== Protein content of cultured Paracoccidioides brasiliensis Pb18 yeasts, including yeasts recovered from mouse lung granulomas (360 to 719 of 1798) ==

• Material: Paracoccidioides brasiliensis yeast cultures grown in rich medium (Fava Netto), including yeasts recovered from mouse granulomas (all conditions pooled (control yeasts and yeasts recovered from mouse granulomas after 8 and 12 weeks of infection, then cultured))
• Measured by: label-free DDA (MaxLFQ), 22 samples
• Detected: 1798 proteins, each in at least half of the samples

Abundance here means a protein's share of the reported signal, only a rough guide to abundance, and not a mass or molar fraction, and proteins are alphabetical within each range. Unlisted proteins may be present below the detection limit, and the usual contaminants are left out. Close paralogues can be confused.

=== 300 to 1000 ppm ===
• ADI1 1,2-dihydroxy-3-keto-5-methylthiopentene dioxygenase [C1GG15]
• ALA1 Alanine--tRNA ligase [C1FZG2]
• AMPP Probable Xaa-Pro aminopeptidase P [C1GEY4]
• GET3 ATPase GET3 [C1G182]
• HCR1 Eukaryotic translation initiation factor 3 subunit J [C1G9X1]
• INT6 Eukaryotic translation initiation factor 3 subunit E [C1G186]
• MET3 Sulfate adenylyltransferase [C1GFM6]
• NIP1 Eukaryotic translation initiation factor 3 subunit C [C1G373]
• PADG_00011 Actin binding protein [C1FZH1]
• PADG_00044 RRM domain-containing protein [C1FZK4]
• PADG_00080 Eukaryotic translation initiation factor 3 subunit D [C1FZP0]
• PADG_00140 Glutaredoxin domain-containing protein [C1FZV0]
• PADG_00192 ATP-dependent 6-phosphofructokinase [C1G002]
• PADG_00204 Sterol 24-C-methyltransferase [C1G014]
• PADG_00210 Glycine cleavage system P protein [C1G020]
• PADG_00244 PKS_ER domain-containing protein [C1G054]
• PADG_00282 GTP-binding protein ypt2 [C1G092]
• PADG_00300 26S protease regulatory subunit 8 [C1G0B0]
• PADG_00335 40S ribosomal protein S14 [C1G0E5]
• PADG_00352 SH3 domain-containing protein [C1G0G2]
• PADG_00379 Glucosidase 2 subunit beta [C1G0I9]
• PADG_00409 DUF895 domain membrane protein [C1G0L9]
• PADG_00442 Arf-GAP domain-containing protein [C1G0Q2]
• PADG_00457 MIF4G domain-containing protein [C1G0R7]
• PADG_00466 Mitochondrial genome maintenance protein MGM101 [C1G0S6]
• PADG_00492 NADH dehydrogenase [ubiquinone] iron-sulfur protein 5 [C1G0V2]
• PADG_00514 60S ribosomal protein L16 [C1G0X4]
• PADG_00572 Peroxin-14 [C1G132]
• PADG_00576 RRM domain-containing protein [C1G136]
• PADG_00607 Riboflavin synthase, alpha subunit [C1G167]
• PADG_00615 Proteasome subunit alpha type [C1G175]
• PADG_00663 Homoserine dehydrogenase [C1G1C3]
• PADG_00674 Uncharacterized protein [C1G1D4]
• PADG_00676 CUE domain-containing protein [C1G1D6]
• PADG_00679 MFS domain-containing protein [C1G1D9]
• PADG_00685 3-hydroxy-3-methylglutaryl coenzyme A synthase [C1G1E5]
• PADG_00780 Pribosyltran_N domain-containing protein [C1G1P0]
• PADG_00821 Glutamyl-tRNA synthetase [C1FYE5]
• PADG_00849 Nuclear segregation protein Bfr1 [C1FYH3]
• PADG_00878 Isoleucyl-tRNA synthetase [C1FYK2]
• PADG_00885 MHD domain-containing protein [C1FYK9]
• PADG_00921 Uncharacterized protein [C1FYP5]
• PADG_00928 T-complex protein 1 subunit gamma [C1FYQ2]
• PADG_00951 EB1 C-terminal domain-containing protein [C1FYS5]
• PADG_01010 AMPK1_CBM domain-containing protein [C1FYY4]
• PADG_01020 Mitochondrial thiamine pyrophosphate carrier 1 [C1FYZ4]
• PADG_01032 Xaa-Pro aminopeptidase [C1FZ06]
• PADG_01064 Phospholipase [C1FZ38]
• PADG_01083 60S ribosomal protein L32 [C1FZ57]
• PADG_01124 Thioredoxin domain-containing protein [C1FZ98]
• PADG_01160 Eukaryotic translation initiation factor 3 subunit M [C1FZD4]
• PADG_01233 4HBT domain-containing protein [C1G2R7]
• PADG_01267 40S ribosomal protein S11 [C1G2V1]
• PADG_01286 Iso_dh domain-containing protein [C1G2X0]
• PADG_01305 Arginosuccinase [C1G2Y9]
• PADG_01314 Pyridoxal phosphate homeostasis protein [C1G2Z8]
• PADG_01328 Ornithine aminotransferase [C1G312]
• PADG_01486 Gluconate 5-dehydrogenase [C1G3H0]
• PADG_01551 Thioredoxin reductase [C1G3N5]
• PADG_01602 Potassium/sodium efflux P-type ATPase, fungal-type [C1G3T6]
• PADG_01615 Homocitrate synthase [C1G3U9]
• PADG_01618 Peptidyl-tRNA hydrolase [C1G3V2]
• PADG_01654 40S ribosomal protein S6 [C1G3Y8]
• PADG_01679 NADH dehydrogenase [ubiquinone] flavoprotein 1, mitochondrial [C1G413]
• PADG_01716 PKS_ER domain-containing protein [C1G450]
• PADG_01718 Saccharopine dehydrogenase [C1G452]
• PADG_01745 GDP-mannose pyrophosphorylase [C1G479]
• PADG_01747 AAA domain-containing protein [C1G481]
• PADG_01752 Transmembrane protein 69 [C1G486]
• PADG_01797 Dihydrolipoamide acetyltransferase component of pyruvate dehydrogenase complex [C1G4D1]
• PADG_01849 Obg-like ATPase 1 [C1G4I3]
• PADG_01852 TPR_REGION domain-containing protein [C1G4I6]
• PADG_01865 Eukaryotic translation initiation factor 3 subunit H [C1G4J9]
• PADG_01867 HMG box domain-containing protein [C1G4K1]
• PADG_01871 Uncharacterized protein [C1G4K5]
• PADG_01928 S-adenosylmethionine synthase [C1G4R2]
• PADG_01935 ANK_REP_REGION domain-containing protein [C1G4R9]
• PADG_01994 Mitochondrial import receptor subunit tom22 [C1G4X8]
• PADG_02076 EDC4-like protein pdc1 beta-propeller domain-containing protein [C1G1R0]
• PADG_02092 YAG7-like dimerisation domain-containing protein [C1G1S6]
• PADG_02101 Glutamine amidotransferase type-2 domain-containing protein [C1G1T5]
• PADG_02118 Uncharacterized protein [C1G1V2]
• PADG_02134 Coatomer subunit epsilon [C1G1W8]
• PADG_02145 Alpha-1,4 glucan phosphorylase [C1G1X9]
• PADG_02203 Protein YOP1 [C1G237]
• PADG_02244 Acyl-CoA dehydrogenase [C1G278]
• PADG_02296 Eukaryotic translation initiation factor 3 subunit F [C1G2D0]
• PADG_02307 CUE domain-containing protein [C1G2E1]
• PADG_02454 NADH-ubiquinone oxidoreductase 178 kDa subunit [C1G5J9]
• PADG_02472 Dolichyl-phosphate-mannose--protein mannosyltransferase [C1G5L7]
• PADG_02473 Pirin [C1G5L8]
• PADG_02484 Valyl-tRNA synthetase [C1G5M9]
• PADG_02597 Acetyl-CoA deacylase [C1G5Z2]
• PADG_02632 2,4-dienoyl-CoA reductase [(3E)-enoyl-CoA-producing] [C1G627]
• PADG_02636 AAA domain-containing protein [C1G631]
• PADG_02686 Protein hob3 [C1G681]
• PADG_02735 Proteasome subunit alpha type [C1G6D0]
• PADG_02847 HpcH_HpaI domain-containing protein [C1G6P2]
• PADG_02875 Coatomer subunit beta [C1G6S0]
• PADG_02887 RPN13_C domain-containing protein [C1G6T2]
• PADG_02888 60S ribosomal protein L6 [C1G6T3]
• PADG_02895 Heat shock protein 78, mitochondrial [C1G6U0]
• PADG_02903 Calcium-transporting ATPase [C1G6U8]
• PADG_02912 V-type proton ATPase subunit C [C1G6V7]
• PADG_02913 Adenylyl-sulfate kinase [C1G6V8]
• PADG_02924 FFD box profile domain-containing protein [C1G6W9]
• PADG_02981 DJ-1_PfpI domain-containing protein [C1G726]
• PADG_02991 Acyl-coenzyme A oxidase [C1G736]
• PADG_03019 Vacuolar protein sorting-associated protein 29 [C1G764]
• PADG_03040 GTP-binding protein ypt5 [C1G785]
• PADG_03058 Succinate-semialdehyde dehydrogenase [C1G7A3]
• PADG_03149 Aminopeptidase [C1G7J4]
• PADG_03161 Thioredoxin [C1G7K6]
• PADG_03167 3-isopropylmalate dehydratase [C1G7L2]
• PADG_03170 SMP-30/Gluconolactonase/LRE-like region domain-containing protein [C1G7L5]
• PADG_03176 Phosphatidylglycerol/phosphatidylinositol transfer protein [C1G7M1]
• PADG_03192 Proteasome component PUP2 [C1G7N7]
• PADG_03283 RNA helicase [C1G7X8]
• PADG_03325 60S ribosomal protein L21-A [C1G820]
• PADG_03326 40S ribosomal protein S9 [C1G821]
• PADG_03392 GTP-binding protein ryh1 [C1G887]
• PADG_03424 UBA_e1_C domain-containing protein [C1G554]
• PADG_03431 tRNA-binding domain-containing protein [C1G561]
• PADG_03440 Prolyl-tRNA synthetase [C1G570]
• PADG_03514 2-oxoisovalerate dehydrogenase subunit alpha [C1G8C8]
• PADG_03516 NADH-ubiquinone oxidoreductase 30.4 kDa subunit, mitochondrial [C1G8D0]
• PADG_03526 M protein repeat protein [C1G8E0]
• PADG_03531 Elongation factor 1-alpha [C1G8E5]
• PADG_03544 DUF2433 domain-containing protein [C1G8F8]
• PADG_03546 Importin N-terminal domain-containing protein [C1G8G0]
• PADG_03651 6-phosphogluconate dehydrogenase, decarboxylating [C1G8R5]
• PADG_03778 60S ribosomal protein L10-A [C1G942]
• PADG_03813 Phosphotransferase [C1G977]
• PADG_03827 Uncharacterized protein [C1G991]
• PADG_03856 Ribosomal protein L15 [C1G9C0]
• PADG_03859 Chlorophyll synthesis pathway protein BchC [C1G9C3]
• PADG_03869 HMG box domain-containing protein [C1G9D3]
• PADG_03873 60S ribosomal protein L20 [C1G9D7]
• PADG_03882 Mitochondrial import inner membrane translocase subunit TIM10 [C1G9E6]
• PADG_03967 Proteasome endopeptidase complex [C1G9N1]
• PADG_04048 Small COPII coat GTPase SAR1 [C1G9W2]
• PADG_04096 RNA helicase [C1GA10]
• PADG_04100 Clathrin heavy chain [C1GA14]
• PADG_04103 Pyruvate carboxylase [C1GA17]
• PADG_04106 60S ribosomal protein L11 [C1GA20]
• PADG_04148 Alpha-mannosidase [C1GA62]
• PADG_04165 Peripheral subunit-binding (PSBD) domain-containing protein [C1GA79]
• PADG_04167 aspartyl aminopeptidase [C1GA81]
• PADG_04171 4-nitrophenylphosphatase [C1GA85]
• PADG_04210 eIF2B_5 domain-containing protein [C1GAC4]
• PADG_04229 rRNA adenine N(6)-methyltransferase [C1GAE3]
• PADG_04241 Coatomer subunit alpha [C1GAF5]
• PADG_04242 Sulfhydryl oxidase [C1GAF6]
• PADG_04250 Formyltetrahydrofolate synthetase [C1GAG4]
• PADG_04260 NIMA-interacting protein TinC [C1GAH4]
• PADG_04293 Adenine phosphoribosyltransferase [C1GAK7]
• PADG_04315 40S ribosomal protein S24 [C1GAM9]
• PADG_04383 Transmembrane protein [C1GAU7]
• PADG_04449 60S ribosomal protein L23 [C1GB13]
• PADG_04452 Mitochondrial import inner membrane translocase subunit TIM50 [C1GB16]
• PADG_04475 Ribosomal protein S36, mitochondrial [C1GBV3]
• PADG_04543 propanoyl-CoA C-acyltransferase [C1GC21]
• PADG_04559 Cytochrome b5 heme-binding domain-containing protein [C1GC37]
• PADG_04587 Glutathione peroxidase [C1GC65]
• PADG_04636 DLH domain-containing protein [C1GCB4]
• PADG_04689 Acetylglutamate kinase [C1GCG7]
• PADG_04690 V-SNARE coiled-coil homology domain-containing protein [C1GCG8]
• PADG_04699 L51_S25_CI-B8 domain-containing protein [C1GCH7]
• PADG_04806 SBDS domain-containing protein [C1GCT4]
• PADG_04828 Adenylosuccinate lyase [C1GB27]
• PADG_04848 60S ribosomal protein L8 [C1GB47]
• PADG_04878 NADH-ubiquinone oxidoreductase 40 kDa subunit, mitochondrial [C1GB77]
• PADG_04890 Altered inheritance of mitochondria protein 24, mitochondrial [C1GB89]
• PADG_04949 Threonyl-tRNA synthetase [C1GBE8]
• PADG_05058 Chorismate mutase [C1GBQ7]
• PADG_05094 T-complex protein 1 subunit zeta [C1GCV8]
• PADG_05129 UDP-glucose:glycoprotein glucosyltransferase [C1GCZ3]
• PADG_05130 Acyl-CoA dehydrogenase [C1GCZ4]
• PADG_05160 Dipeptidyl peptidase 3 [C1GD24]
• PADG_05239 Tubulin-specific chaperone A [C1GDA3]
• PADG_05301 Cystathionine beta-synthase [C1GDG5]
• PADG_05321 Endonuclease [C1GDI5]
• PADG_05342 DDHD domain-containing protein [C1GDK6]
• PADG_05388 Asparaginyl-tRNA synthetase [C1GDQ2]
• PADG_05472 Glutamine amidotransferase type-1 domain-containing protein [C1GDY6]
• PADG_05489 Ras-like protein [C1GE03]
• PADG_05564 Hydroxymethylbilane synthase [C1GE78]
• PADG_05608 GTP-binding protein ypt7 [C1GEC2]
• PADG_05756 Pyr_redox_2 domain-containing protein [C1GES0]
• PADG_05822 Pyridoxal 5-phosphate synthase (glutamine hydrolyzing) [C1GEY6]
• PADG_05828 Protein transporter SEC61 subunit alpha [C1GEZ2]
• PADG_05848 Diadenosine tetraphosphate synthetase [C1GF12]
• PADG_05855 SGL domain-containing protein [C1GF19]
• PADG_05884 Mitochondrial import inner membrane translocase subunit [C1GF48]
• PADG_05893 Nucleosome assembly protein [C1GF57]
• PADG_05896 D-3-phosphoglycerate dehydrogenase [C1GF60]
• PADG_05897 Seryl-tRNA synthetase [C1GF61]
• PADG_05922 M20_dimer domain-containing protein [C1GF86]
• PADG_05939 60S ribosomal protein L27a [C1GFA3]
• PADG_06001 Histone H1 [C1GFG5]
• PADG_06081 Dolichyl-phosphate-mannose--protein mannosyltransferase [C1GFP5]
• PADG_06110 Translation machinery-associated protein 22 [C1GFS4]
• PADG_06144 Saccharopine dehydrogenase [C1GFV8]
• PADG_06165 GLTP domain-containing protein [C1GFX9]
• PADG_06186 Translocase of outer membrane 40 kDa subunit [C1GGW7]
• PADG_06196 Oxidored_FMN domain-containing protein [C1GGX7]
• PADG_06202 NodB homology domain-containing protein [C1GGY3]
• PADG_06213 Phosphoserine transaminase [C1GGZ4]
• PADG_06290 PROTEASOME_ALPHA_1 domain-containing protein [C1GG53]
• PADG_06378 Mitochondrial thiamine pyrophosphate carrier 1 [C1GGE1]
• PADG_06417 Zinc/iron transporter [C1GGI0]
• PADG_06604 Acid phosphatase [C1GH68]
• PADG_06671 3-isopropylmalate dehydrogenase [C1GHD5]
• PADG_06672 Potassium/sodium efflux P-type ATPase, fungal-type [C1GHD6]
• PADG_06681 Importin N-terminal domain-containing protein [C1GHE5]
• PADG_06690 DUF1014 domain-containing protein [C1GHF4]
• PADG_06747 DNA-directed RNA polymerase subunit [C1GHL1]
• PADG_06852 Integral membrane protein [C1GHW6]
• PADG_06876 3-hydroxyisobutyryl-CoA hydrolase, mitochondrial [C1GHZ0]
• PADG_06941 Mitochondrial fission 1 protein [C1GI55]
• PADG_06955 Tryptophan synthase [C1GI69]
• PADG_06998 Protein transport protein SEC31 [C1GIB2]
• PADG_07010 Urease accessory protein UreG [C1GIC4]
• PADG_07014 Vesicular-fusion protein sec17 [C1GIC8]
• PADG_07023 Carn_acyltransf domain-containing protein [C1GID7]
• PADG_07064 Mitochondrial import inner membrane translocase TIM40 [C1GIH8]
• PADG_07065 Uncharacterized protein [C1GIH9]
• PADG_07070 Septin-type G domain-containing protein [C1GII4]
• PADG_07225 Glycine zipper 2TM domain-containing protein [C1GIY9]
• PADG_07274 Multifunctional tryptophan biosynthesis protein [C1GJ38]
• PADG_07319 Septin-type G domain-containing protein [C1GJ83]
• PADG_07369 Isovaleryl-CoA dehydrogenase [C1GJD3]
• PADG_07412 DUF1479 domain protein [C1GJH6]
• PADG_07460 Aspartyl aminopeptidase [C1GJM4]
• PADG_07471 NMO domain-containing protein [C1GJN5]
• PADG_07506 Protein phosphatase inhibitor 2 (IPP-2) [C1GJS0]
• PADG_07523 Probable alpha/beta-glucosidase agdC [C1GJT7]
• PADG_07585 Inosine-5-monophosphate dehydrogenase [C1GJZ9]
• PADG_07609 Dihydroxy-acid dehydratase [C1GK23]
• PADG_07670 SAP domain-containing protein [C1GK84]
• PADG_07674 Carbonic anhydrase [C1GK88]
• PADG_07685 40S ribosomal protein [C1GK99]
• PADG_07695 Mitochondrial thiamine pyrophosphate carrier 1 [C1GKA9]
• PADG_07714 NTF2 domain-containing protein [C1GKC8]
• PADG_07808 Mitochondrial thiamine pyrophosphate carrier 1 [C1GKM2]
• PADG_07815 Thioredoxin domain-containing protein [C1GKM9]
• PADG_07870 Ribosomal_S7 domain-containing protein [C1GL84]
• PADG_07924 60S ribosomal protein L24 [C1GKR7]
• PADG_07925 Ubiquitin-conjugating enzyme E2 N [C1GKR8]
• PADG_07964 V-type proton ATPase subunit E [C1GKV7]
• PADG_07977 Eukaryotic translation initiation factor 4C [C1GKX0]
• PADG_08013 Succinate dehydrogenase [ubiquinone] iron-sulfur subunit, mitochondrial [C1GL06]
• PADG_08021 3-deoxy-7-phosphoheptulonate synthase [C1GL14]
• PADG_08034 DLH domain-containing protein [C1GL27]
• PADG_08073 Dolichyl-phosphate-mannose--protein mannosyltransferase [C1GLD7]
• PADG_08111 Mitochondrial GTP/GDP carrier protein 1 [C1GLH5]
• PADG_08191 cAMP-dependent protein kinase regulatory subunit [C1GMA5]
• PADG_08211 Mitochondrial thiamine pyrophosphate carrier 1 [C1GMC5]
• PADG_08214 Glycine zipper 2TM domain-containing protein [C1GMC8]
• PADG_08238 40S ribosomal protein S26 [C1GLJ7]
• PADG_08262 Asparagine synthase (glutamine-hydrolyzing) [C1GLM1]
• PADG_08376 Aspartate-semialdehyde dehydrogenase [C1GLY5]
• PADG_08393 Mitochondrial DNA replication protein YHM2 [C1GM02]
• PADG_08452 3(2),5-bisphosphate nucleotidase [C1GMG6]
• PADG_08464 Maleylacetoacetate isomerase [C1GMH8]
• PADG_08468 4-hydroxyphenylpyruvate dioxygenase [C1GMI2]
• PADG_08472 Lysine--tRNA ligase [C1GMI6]
• PADG_08503 Phosphoenolpyruvate carboxykinase (ATP) [C1GML7]
• PADG_08516 AmmeMemoRadiSam system protein B [C1GMN0]
• PADG_08587 Peptidylprolyl isomerase [C1GMU3]
• PADG_08618 sphingolipid C(9)-methyltransferase [C1GMW7]
• PADG_08666 ATP synthase subunit K, mitochondrial [C1GN06]
• PADG_08722 CMGC/GSK protein kinase [C1GN83]
• PADG_08724 RPEL repeat protein [C1GN88]
• PADG_11062 Uncharacterized protein [A0A0A0HVL0]
• PADG_11114 Acetolactate synthase [A0A0A0HX63]
• PADG_11240 Very long-chain fatty acid transport protein [A0A0A0HT88]
• PADG_11275 Mitogen-activated protein kinase [A0A0A0HVP8]
• PADG_11352 VWFA domain-containing protein [A0A0A0HTI2]
• PADG_11405 Alcohol dehydrogenase 1 [A0A0A0HTP6]
• PADG_11421 Histone H2A.Z [A0A0A0HUI8]
• PADG_11424 Cleavage and polyadenylation specificity factor subunit 5 [A0A0A0HY23]
• PADG_11513 NADH-ubiquinone oxidoreductase [A0A0A0HVE7]
• PADG_11652 K Homology domain-containing protein [A0A0A0HU09]
• PADG_11804 Abhydrolase_2 domain-containing protein [A0A0A0HTN8]
• PADG_11832 60S ribosomal protein L31 [A0A0A0HVH2]
• PADG_11904 Ribosomal protein L19 [A0A0A0HV62]
• PADG_11982 Vacuolar protein sorting-associated protein 1 [A0A0A0HWS3]
• PADG_12025 glutaryl-CoA dehydrogenase (ETF) [A0A0A0HRQ4]
• PADG_12043 Cysteine desulfurase [A0A0A0HV38]
• PADG_12204 Glyoxalase II [A0A0A0HRF1]
• PADG_12252 Protein-ribulosamine 3-kinase [A0A0A0HWA2]
• PADG_12253 60S ribosomal protein L3 [A0A0A0HUJ5]
• PADG_12349 TFIID subunit TAF5 NTD2 domain-containing protein [A0A0A0HQS4]
• PADG_12437 Actin cytoskeleton-regulatory complex protein END3 [A0A0A0HS42]
• PADG_12447 AMPK1_CBM domain-containing protein [A0A0A0HT22]
• TIF32 Eukaryotic translation initiation factor 3 subunit A [C1G9T0]
• TIF35 Eukaryotic translation initiation factor 3 subunit G [C1G0P8]
• TIF6 Eukaryotic translation initiation factor 6 [C1G686]

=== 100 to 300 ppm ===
• PADG_00041 Ran GTPase-activating protein 1 [C1FZK1]
• PADG_00071 VWFA domain-containing protein [C1FZN1]
• PADG_00219 Chromatin remodeling complex subunit [C1G029]
• PADG_00221 Ketoreductase domain-containing protein [C1G031]
• PADG_00875 Pentafunctional AROM polypeptide [C1FYJ9]
• PADG_00912 Amino_oxidase domain-containing protein [C1FYN6]
• PADG_00945 Actin-related protein 2/3 complex subunit 5 [C1FYR9]
• PADG_01110 Signal sequence receptor subunit alpha [C1FZ84]
• PADG_01366 NADH-ubiquinone oxidoreductase 299 kDa subunit [C1G350]
• PADG_01405 Protein phosphatase PP2A regulatory subunit A [C1G389]
• PADG_01479 Gamma-glutamyltransferase [C1G3G3]
• PADG_01546 HpcH_HpaI domain-containing protein [C1G3N0]
• PADG_01665 Aminotran_1_2 domain-containing protein [C1G3Z9]
• PADG_01864 Kynurenine formamidase [C1G4J8]
• PADG_01982 Pyr_redox_2 domain-containing protein [C1G4W6]
• PADG_02125 Uncharacterized protein [C1G1V9]
• PADG_02625 4-coumarate-CoA ligase [C1G620]
• PADG_02664 SAP domain-containing protein [C1G659]
• PADG_02733 FAD-binding PCMH-type domain-containing protein [C1G6C8]
• PADG_02745 zf-CHCC domain-containing protein [C1G6E0]
• PADG_03031 cobW domain-containing protein [C1G776]
• PADG_03108 Piwi domain-containing protein [C1G7F3]
• PADG_03274 Mitochondrial import inner membrane translocase subunit tim9 [C1G7W9]
• PADG_03319 Protein translocase SEC61 complex gamma subunit, archaeal and eukaryotic [C1G814]
• PADG_03395 Assimilatory sulfite reductase (NADPH) [C1G890]
• PADG_03786 NADH-ubiquinone oxidoreductase 24 kDa subunit, mitochondrial [C1G950]
• PADG_03895 Dynein light chain [C1G9F9]
• PADG_03963 SHSP domain-containing protein [C1G9M7]
• PADG_03982 PROTEASOME_ALPHA_1 domain-containing protein [C1G9P6]
• PADG_04065 60S ribosomal protein L36 [C1G9X9]
• PADG_04495 Peroxisomal-coenzyme A synthetase [C1GBX3]
• PADG_04854 Anthranilate synthase [C1GB53]
• PADG_04974 Serine/threonine-protein phosphatase [C1GBH3]
• PADG_05164 Protein transport protein SEC13 [C1GD28]
• PADG_05281 Propionyl-CoA synthetase [C1GDE5]
• PADG_05343 NADH-ubiquinone oxidoreductase 21.3 kDa subunit [C1GDK7]
• PADG_05490 MoCF_biosynth domain-containing protein [C1GE04]
• PADG_05818 BHLH domain-containing protein [C1GEY2]
• PADG_05924 RNA helicase [C1GF88]
• PADG_06116 Cytochrome c oxidase subunit 13, mitochondrial [C1GFT0]
• PADG_06120 Cytoskeleton assembly control protein Sla2 [C1GFT4]
• PADG_06297 AIR synthase [C1GG60]
• PADG_06439 UBC core domain-containing protein [C1GGK2]
• PADG_06804 Senescence domain-containing protein [C1GHR8]
• PADG_07190 Proteasome subunit alpha type-2 [C1GIV4]
• PADG_07229 ABC transporter domain-containing protein [C1GIZ3]
• PADG_07366 3-methylcrotonyl-CoA carboxylase subunit alpha [C1GJD0]
• PADG_07515 UBX domain-containing protein 1 [C1GJS9]
• PADG_07743 Uncharacterized protein [C1GKF7]
• PADG_07780 Phosphoribosylglycinamide formyltransferase [C1GKJ4]
• PADG_08091 CAP-Gly domain-containing protein [C1GLF5]
• PADG_08176 CRAL-TRIO domain-containing protein [C1GM90]
• PADG_08290 Diphosphomevalonate decarboxylase [C1GLP9]
• PADG_08341 Histone chaperone [C1GLV0]
• PADG_08386 Glycos_transf_1 domain-containing protein [C1GLZ5]
• PADG_08484 T-complex protein 1 subunit epsilon [C1GMJ8]
• PADG_08500 Mitochondrial thiamine pyrophosphate carrier 1 [C1GML4]
• PADG_08676 K Homology domain-containing protein [C1GN32]
• PADG_11254 RNA helicase [A0A0A0HVN3]
• PADG_11936 Cell pattern formation-associated protein stuA [A0A0A0HUD7]
• PADG_12426 1,4-alpha-glucan-branching enzyme [A0A0A0HTY3]